# Rps12 (Small ribosomal subunit protein eS12) in Mus musculus (entries 1 to 280 of 561)

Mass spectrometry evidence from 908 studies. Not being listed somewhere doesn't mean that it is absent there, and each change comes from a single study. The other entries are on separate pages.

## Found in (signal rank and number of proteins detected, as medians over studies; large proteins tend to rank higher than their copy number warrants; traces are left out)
hepatoma cells | no. 68 of 8600 (1 study)
Pfa1 cells | no. 51 of 4100 (1 study)
bone marrow inflammatory monocytes | no. 69 of 6700 (1 study)
small cell lung cancer cells | no. 65 of 5700 (1 study)
pluripotent stem cells | no. 76 of 7000 (1 study)
pancreatic epithelial cells | no. 69 of 5400 (1 study)
lacrimal gland | no. 36 of 1500 (1 study)
Pfa1 embryonic fibroblasts | no. 42 of 1900 (1 study)
GT1-7 cells | no. 60 of 3700 (1 study)
head | no. 78 of 5800 (1 study)
pancreatic cancer cells | no. 87 of 7100 (1 study)
preCFU-E bone marrow progenitors | no. 79 of 4400 (1 study)
BV-2 cells | no. 100 of 6000 (5 studies, 79 to 510)
blood progenitor cells | no. 120 of 8300 (1 study)
somites | no. 120 of 7500 (1 study)
cardiac outflow tract | no. 110 of 6200 (1 study)
iKras PDAC cells | no. 100 of 5100 (1 study)
retinal progenitor cells | no. 100 of 4700 (1 study)
peritoneal macrophages | no. 120 of 6800 (1 study)
posterior presomitic mesoderm | no. 130 of 7400 (1 study)
anterior presomitic mesoderm | no. 130 of 7500 (1 study)
activated B cells | no. 140 of 7800 (2 studies, 130 to 140)
Renca cells | no. 48 of 920 (1 study)
splenic red pulp macrophages | no. 130 of 6400 (1 study)
lung adenocarcinoma cells | no. 120 of 5500 (1 study)
mIMCD-3 cells | no. 120 of 5100 (2 studies, 82 to 160)
liver-recruited macrophages | no. 120 of 4600 (1 study)
preMegE bone marrow progenitors | no. 110 of 4200 (1 study)
CGR8 cells | no. 140 of 6000 (1 study)
Ba/F3 cells | no. 120 of 4900 (3 studies, 70 to 200)
C2C12 cells | no. 140 of 6100 (2 studies, 130 to 160)
immortalized bone marrow-derived macrophages | no. 120 of 4400 (5 studies, 76 to 140)
C2C12 myotubes | no. 110 of 3700 (4 studies, 30 to 210)
RIL-175 cells | no. 82 of 1900 (1 study)
pancreatic beta cells | no. 100 of 2700 (2 studies, 65 to 140)
thymus | no. 170 of 7800 (3 studies, 150 to 300)
embryonic stem cells | no. 140 of 4900 (26 studies, middle half 77 to 180)
granulosa cells | no. 110 of 3200 (1 study)
MEF cells | no. 140 of 5100 (1 study)
CD4+ T cells | no. 150 of 6100 (9 studies, middle half 43 to 310)
Hoxb8 progenitor cells | no. 140 of 4800 (1 study)
T cells | no. 140 of 5100 (4 studies, 81 to 650)
Paneth cells | no. 140 of 4600 (1 study)
MutuDC cells | no. 160 of 6400 (1 study)
primary myoblasts | no. 150 of 5000 (2 studies, 91 to 200)
Paneth cells (Mus musculus with Salmonella enterica) | no. 140 of 4600 (1 study)
intestinal organoids | no. 140 of 4600 (3 studies, 130 to 380)
AML cells | no. 160 of 5600 (1 study)
pancreas | no. 140 of 4000 (4 studies, 75 to 190)
kidney medullary cells | no. 140 of 4200 (1 study)
activated T cells | no. 100 of 2300 (1 study)
spleen T cells | no. 120 of 3300 (1 study)
MIN6 cells | no. 160 of 5600 (2 studies, 67 to 260)
embryonic fibroblasts | no. 150 of 4800 (26 studies, middle half 97 to 250)
lymph node T cells | no. 180 of 7000 (1 study)
large intestine | no. 190 of 7300 (1 study)
NIH-3T3 cells | no. 150 of 4300 (9 studies, middle half 120 to 660)
AML12 cells | no. 150 of 4100 (3 studies, 78 to 170)
IMG microglial cells | no. 200 of 7700 (2 studies, 150 to 250)
cytotoxic T cells | no. 190 of 6600 (5 studies, 150 to 210)
embryonic cerebral cortex | no. 180 of 6200 (2 studies, 96 to 260)
CD8+ T cells | no. 190 of 6500 (15 studies, middle half 110 to 440)
neuroblastoma tumor | no. 210 of 8200 (2 studies)
pelvis | no. 180 of 6100 (1 study)
NCU10K cells | no. 140 of 3600 (1 study)
pancreatic cancer organoids | no. 170 of 5100 (1 study)
neocortex | no. 170 of 5100 (1 study)
Neuro-2a cells | no. 170 of 5200 (4 studies, 41 to 300)
forearm bone | no. 190 of 6400 (1 study)
hematopoietic progenitor cells | no. 200 of 6600 (1 study)
neural progenitor cells | no. 120 of 2400 (3 studies, 100 to 160)
bone marrow | no. 130 of 2600 (5 studies, 98 to 300)
macrophages | no. 180 of 5500 (2 studies, 160 to 200)
LSK hematopoietic stem and progenitor cells | no. 96 of 1500 (1 study)
BMA3.1A7 cells | no. 180 of 5500 (1 study)
prostate | no. 140 of 3100 (2 studies, 120 to 160)
ovary | no. 210 of 6900 (2 studies, 150 to 260)
spermatogonia | no. 190 of 5900 (2 studies, 150 to 240)
bEnd.3 cells | no. 190 of 5300 (2 studies, 120 to 260)
MPC3 cells | no. 130 of 2500 (1 study)
activated splenocytes | no. 180 of 5000 (1 study)
RAW264.7 cells | no. 160 of 3800 (6 studies, 48 to 680)
stomach | no. 230 of 7700 (3 studies, 220 to 290)
calvaria | no. 180 of 4600 (1 study)
mini-oocytes | no. 210 of 6000 (1 study)
bone marrow stromal cells | no. 78 of 800 (1 study)
CT26 cells | no. 130 of 2100 (1 study)
spleen | no. 220 of 6300 (12 studies, middle half 120 to 320)
mammary tumor cells | no. 150 of 2800 (2 studies, 120 to 180)
small intestine | no. 220 of 6000 (2 studies, 61 to 380)
marginal zone B cells | no. 200 of 4900 (1 study)
splenic marginal zone B cells | no. 200 of 4900 (1 study)
cultured microglia | no. 240 of 7000 (1 study)
calvarial osteoblasts | no. 210 of 4800 (1 study)
E0771 cells | no. 230 of 6000 (1 study)
renal proximal tubule cells | no. 140 of 2000 (1 study)
leukemia stem cells | no. 240 of 6100 (2 studies, 110 to 370)
blastocyst | no. 200 of 4200 (5 studies, 95 to 330)
pericytes | no. 220 of 5000 (1 study)
3T3-L1 adipocytes | no. 170 of 3000 (1 study)
bone marrow pro/pre-B cells | no. 200 of 4200 (1 study)
gonadal adipose tissue | no. 250 of 6400 (1 study)
preosteoclasts | no. 240 of 5600 (1 study)
γδT17 cells | no. 250 of 6100 (1 study)
oocytes and preimplantation embryos | no. 170 of 2600 (1 study)
plantaris muscle | no. 56 of 300 (1 study)
J774A.1 cells | no. 180 of 3200 (2 studies, 170 to 200)
mast cells | no. 270 of 6600 (1 study)
Hepa 1-6 cells | no. 300 of 7800 (1 study)
lens | no. 190 of 3100 (2 studies, 180 to 190)
peritoneal exudate cells | no. 240 of 4700 (1 study)
fetal liver HSPCs | no. 210 of 3800 (1 study)
neural stem cells | no. 210 of 3600 (4 studies, 160 to 520)
T-cell blasts | no. 220 of 4100 (1 study)
ML-1 cells | no. 300 of 7000 (1 study)
kidney glomerulus | no. 330 of 8800 (1 study)
skin fibroblasts | no. 260 of 5400 (1 study)
gastruloids | no. 260 of 5000 (1 study)
Y1 cells | no. 220 of 3400 (1 study)
Hoxb8-derived macrophages | no. 240 of 4300 (1 study)
tail tendon | no. 180 of 2300 (1 study)
femur | no. 230 of 3700 (2 studies, 160 to 300)
round spermatids | no. 310 of 6100 (2 studies, 290 to 320)
cecal submucosal edema | no. 180 of 2100 (1 study)
pre-B cells | no. 220 of 3000 (2 studies, 150 to 290)
pancreatic islets | no. 300 of 5700 (6 studies, 87 to 800)
bone marrow-derived macrophages (Mus musculus with Mycobacterium avium) | no. 190 of 2100 (1 study)
microglia | no. 310 of 5600 (10 studies, middle half 220 to 420)
spermatocytes | no. 350 of 7000 (1 study)
reticulocytes | no. 190 of 2000 (1 study)
embryo | no. 320 of 5400 (2 studies, 49 to 580)
primary hepatocytes | no. 300 of 4900 (2 studies, 300 to 310)
muscle stem cells | no. 340 of 5900 (2 studies, 210 to 460)
paw skin | no. 360 of 6900 (2 studies, 310 to 420)
tenocytes | no. 360 of 6200 (1 study)
RAW264.7 cells (Mus musculus with Streptococcus suis) | no. 240 of 2800 (1 study)
cortical neurons | no. 320 of 4900 (9 studies, middle half 230 to 450)
jejunum | no. 310 of 4500 (4 studies, 240 to 540)
LM3 cells | no. 350 of 5800 (1 study)
bone marrow monocytes | no. 300 of 4100 (1 study)
gonadal white adipocytes | no. 410 of 7600 (1 study)
back skin | no. 300 of 3600 (1 study)
intestinal crypts | no. 310 of 3800 (2 studies, 74 to 540)
cochlea | no. 180 of 1300 (1 study)
full-grown oocytes | no. 290 of 3200 (2 studies, 270 to 320)
reprogrammed hepatocytes | no. 320 of 3800 (1 study)
back skin dermis | no. 230 of 1900 (1 study)
dorsal root ganglion | no. 470 of 7900 (3 studies, 240 to 530)
peritoneal mast cells | no. 370 of 4700 (1 study)
intestine | no. 420 of 6000 (4 studies, 92 to 890)
morula | no. 260 of 2400 (4 studies, 130 to 460)
cancer-associated fibroblasts | no. 410 of 5500 (1 study)
type II pneumocytes | no. 220 of 1600 (1 study)
colon (Mus musculus with Citrobacter rodentium) | no. 380 of 4700 (1 study)
subcutaneous white adipose tissue | no. 430 of 6100 (3 studies, 220 to 610)
ear dermis | no. 250 of 2000 (1 study)
hippocampal CA pyramidal cell layer | no. 350 of 3800 (1 study)
colon | no. 330 of 3300 (12 studies, middle half 260 to 420)
forepaw | no. 340 of 3500 (1 study)
TtT/GF cells | no. 260 of 2000 (1 study)
germinal vesicle oocytes | no. 360 of 3800 (2 studies, 300 to 410)
skin | no. 300 of 2600 (4 studies, 170 to 470)
pulmonary artery smooth muscle cells | no. 280 of 2200 (1 study)
intestinal epithelial cells | no. 510 of 7300 (1 study)
MC3T3 cells | no. 130 of 480 (1 study)
submandibular gland | no. 380 of 3900 (1 study)
spleen B cells | no. 480 of 5900 (2 studies, 440 to 520)
Hoxb8-FL cells | no. 320 of 2600 (1 study)
glomeruli | no. 620 of 9700 (1 study)
lineage-negative bone marrow cells | no. 400 of 4000 (1 study)
adipose tissue | no. 520 of 6500 (1 study)
lung tumor | no. 450 of 5000 (2 studies, 240 to 660)
aorta | no. 410 of 4000 (4 studies, 310 to 470)
right ventricle | no. 440 of 4600 (3 studies, 420 to 1200)
bone marrow-derived macrophages | no. 390 of 3600 (13 studies, middle half 260 to 400)
B16 cells | no. 490 of 5600 (1 study)
immortalized macrophages | no. 380 of 3400 (2 studies, 290 to 470)
dentate gyrus granule cell layer | no. 410 of 3700 (1 study)
spinal cord neural stem cells | no. 490 of 5400 (1 study)
oocytes | no. 280 of 1800 (8 studies, middle half 180 to 450)
liver | no. 450 of 4500 (97 studies, middle half 310 to 720)
osteoclasts | no. 400 of 3400 (1 study)
alveolar macrophages | no. 430 of 4000 (1 study)
bone marrow-derived dendritic cells | no. 360 of 2900 (2 studies, 250 to 480)
thoracic aorta | no. 610 of 7900 (1 study)
lung | no. 500 of 5400 (20 studies, middle half 260 to 870)
small intestine epithelium | no. 450 of 4200 (2 studies, 410 to 490)
left ventricle | no. 470 of 4600 (5 studies, 390 to 1300)
cortical cultures (Mus musculus with Human alphaherpesvirus 1) | no. 440 of 4100 (1 study)
B16-F10 cells | no. 610 of 7400 (1 study)
sublingual gland | no. 440 of 3900 (1 study)
seminal vesicle | no. 170 of 560 (1 study)
cecum | no. 460 of 4200 (1 study)
epididymal white adipose tissue | no. 500 of 4800 (5 studies, 330 to 920)
distal colon | no. 560 of 6000 (1 study)
frontal cortex | no. 470 of 4200 (3 studies, 220 to 1000)
bone marrow neutrophils | no. 450 of 3700 (4 studies, 190 to 1400)
proximal colon | no. 560 of 5900 (1 study)
fibroblasts | no. 590 of 6400 (2 studies, 240 to 940)
lung fibroblasts | no. 620 of 7100 (1 study)
splenic CD4+ T cells | no. 310 of 1700 (1 study)
cortical GFP-negative cells | no. 470 of 3900 (2 studies, 450 to 490)
cortical cultures | no. 390 of 2700 (2 studies, 350 to 420)
lens fiber cells | no. 360 of 2300 (1 study)
natural killer cells | no. 520 of 4600 (1 study)
neural retina | no. 620 of 6200 (2 studies, 320 to 910)
liver sinusoidal endothelial cells | no. 630 of 6500 (1 study)
muscle satellite cells | no. 410 of 2700 (1 study)
brown adipose tissue | no. 540 of 4500 (10 studies, middle half 410 to 880)
MII oocytes | no. 580 of 5200 (3 studies, 390 to 620)
LLC cells | no. 600 of 5500 (1 study)
brain endothelial cells | no. 540 of 4300 (5 studies, 220 to 820)
late 1-cell embryo | no. 590 of 5200 (2 studies, 420 to 770)
spinal cord stem cell cultures | no. 580 of 4900 (1 study)
testis | no. 600 of 5200 (9 studies, middle half 300 to 650)
Th2 cells | no. 710 of 7200 (2 studies, 150 to 1300)
muscle-tendon junction | no. 500 of 3400 (1 study)
hepatocellular carcinoma tumor | no. 290 of 1100 (1 study)
visceral adipose tissue | no. 690 of 6300 (2 studies, 410 to 960)
midbrain | no. 620 of 5100 (1 study)
hepatocytes | no. 540 of 3900 (5 studies, 260 to 740)
hippocampal neurons | no. 740 of 7300 (2 studies, 390 to 1100)
lung tumor-derived cells | no. 370 of 1800 (1 study)
alveolar type 2 cells | no. 530 of 3700 (1 study)
bone marrow-derived dendritic cells (Mus musculus with Murine coronavirus) | no. 440 of 2600 (1 study)
J774A.1 cells (Mus musculus with Mycobacterium smegmatis) | no. 180 of 430 (1 study)
induced regulatory T cells | no. 550 of 3800 (1 study)
glomerulus | no. 580 of 4200 (5 studies, 210 to 960)
saliva | no. 480 of 2700 (1 study)
late 2-cell embryo | no. 660 of 5200 (2 studies, 550 to 780)
cerebellum | no. 560 of 3600 (11 studies, middle half 480 to 940)
soleus muscle | no. 560 of 3500 (8 studies, middle half 520 to 620)
monocytic MDSCs | no. 420 of 1900 (1 study)
CLU177 cells | no. 640 of 4100 (1 study)
metaphase II oocytes | no. 410 of 1600 (1 study)
kidney tubules | no. 780 of 6100 (2 studies)
colon epithelial cells | no. 690 of 4700 (5 studies, 340 to 1300)
subcutaneous adipose tissue | no. 800 of 6200 (2 studies, 680 to 920)
skeletal muscle | no. 580 of 3300 (15 studies, middle half 400 to 760)
suprachiasmatic nucleus | no. 400 of 1500 (1 study)
dentate gyrus | no. 630 of 3800 (2 studies, 330 to 930)
Purkinje cells | no. 530 of 2600 (1 study)
hematopoietic stem cells | no. 400 of 1500 (3 studies, 84 to 480)
sperm | no. 670 of 4200 (3 studies, 500 to 1000)
gastric epithelial cells | no. 690 of 4400 (1 study)
cornea | no. 310 of 880 (1 study)
cortical neurons (Mus musculus with West Nile virus) | no. 730 of 4800 (1 study)
extensor digitorum longus muscle | no. 610 of 3400 (2 studies, 420 to 800)
muscle | no. 620 of 3500 (2 studies, 540 to 700)
heart | no. 640 of 3700 (32 studies, middle half 520 to 760)
flexor digitorum brevis muscle | no. 430 of 1700 (1 study)
1-cell embryo | no. 480 of 2000 (2 studies, 400 to 570)
trachea | no. 390 of 1300 (1 study)
colon crypt stem cells | no. 440 of 1600 (1 study)
retina | no. 730 of 4400 (13 studies, middle half 490 to 940)
ileum | no. 440 of 1600 (3 studies, 420 to 510)
kidney | no. 770 of 4800 (26 studies, middle half 580 to 930)
cortico-hippocampal neurons | no. 690 of 3800 (1 study)
hippocampal slice culture | no. 470 of 1800 (1 study)
EpH4 cells | no. 480 of 1800 (1 study)
gastrocnemius muscle | no. 630 of 3100 (6 studies, 560 to 880)
cortical projection neurons | no. 430 of 1400 (1 study)
C2C12 myoblasts | no. 480 of 1700 (1 study)
lung neutrophils | no. 730 of 4000 (2 studies, 460 to 1000)
brainstem | no. 830 of 5000 (2 studies, 800 to 860)
colon epithelium (Mus musculus with Citrobacter rodentium) | no. 930 of 6300 (1 study)
prefrontal cortex | no. 880 of 5600 (4 studies, 640 to 1300)
motor cortex | no. 540 of 2100 (1 study)
periodontal ligament | no. 270 of 500 (1 study)
podocytes | no. 890 of 5500 (2 studies, 810 to 970)
quadriceps muscle | no. 670 of 3100 (3 studies, 670 to 970)
myeloid-derived suppressor cells | no. 220 of 340 (1 study)
PMJ2-R cells | no. 230 of 370 (1 study)
heart left ventricle | no. 570 of 2200 (6 studies, 420 to 3500)
colon absorptive progenitor cells | no. 500 of 1600 (1 study)
spinal cord macrophages | no. 1100 of 8400 (1 study)
cornea (Mus musculus with Homo sapiens) | no. 350 of 830 (1 study)
colonic mucus | no. 480 of 1500 (1 study)
cortex | no. 720 of 3400 (4 studies, 450 to 890)
hypothalamus | no. 760 of 3600 (8 studies, middle half 560 to 820)